## vwa-8 VWFA domain-containing protein in Caenorhabditis elegans

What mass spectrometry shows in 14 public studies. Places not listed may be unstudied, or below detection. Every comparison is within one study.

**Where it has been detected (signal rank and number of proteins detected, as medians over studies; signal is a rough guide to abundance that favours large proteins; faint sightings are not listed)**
- adult worm  #400 of 2100 (1 study)
- intestine  #510 of 2100 (1 study)
- whole animal  #830 of 4700 (4 studies, 650 to 1300)
- young adult  #810 of 3000 (2 studies, 780 to 840)
- whole organism  #1400 of 4300 (4 studies, 670 to 1800)

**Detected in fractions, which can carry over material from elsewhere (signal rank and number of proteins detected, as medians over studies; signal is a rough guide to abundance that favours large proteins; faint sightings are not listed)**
- whole animal, insoluble fraction  #550 of 3900 (1 study)

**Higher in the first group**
- single whole adult Caenorhabditis elegans worms; adult day 5 vs adult day 1: 1.7-fold (n=11)
- insoluble fraction of lysate from non-synchronized hsp-17 deletion Caenorhabditis elegans heated at 37 °C; added Sip1 vs no added chaperone: 3.1-fold (n=4)

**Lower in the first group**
- soluble fraction of lysate from non-synchronized hsp-17 deletion Caenorhabditis elegans heated at 37 °C; added Hsp17 vs no added chaperone: 1.8-fold (n=4)
- soluble fraction of lysate from non-synchronized hsp-17 deletion Caenorhabditis elegans heated at 37 °C; added Sip1 vs no added chaperone: 3.2-fold (n=4)
- young adult Caenorhabditis elegans worms; vhl-1(ok161) mutant vs wild type: 1.7-fold (n=3)

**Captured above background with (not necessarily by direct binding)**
- antiserum co-immunoprecipitations from lysate of mixed-stage Caenorhabditis elegans worms; Sip1 pull-down vs pre-immune serum control, at 20 °C: 2.3-fold (n=3)
- antiserum co-immunoprecipitations from lysate of mixed-stage Caenorhabditis elegans worms; Hsp16.2 pull-down vs pre-immune serum control, at 20 °C: 2.5-fold (n=3)
- antiserum co-immunoprecipitations from lysate of mixed-stage Caenorhabditis elegans worms; Sip1 pull-down vs pre-immune serum control, at 37 °C: 4.9-fold (n=3)
- antiserum co-immunoprecipitations from lysate of mixed-stage Caenorhabditis elegans worms; Hsp16.2 pull-down vs pre-immune serum control, at 37 °C: 5.8-fold (n=3)

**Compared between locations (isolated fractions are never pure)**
- Caenorhabditis elegans; gonad vs intestine, single-worm tissue: quantified only in intestine, 1 worm (n=6)
- Caenorhabditis elegans; gonad vs intestine, tissue pooled from five worms: 450-fold lower (n=4)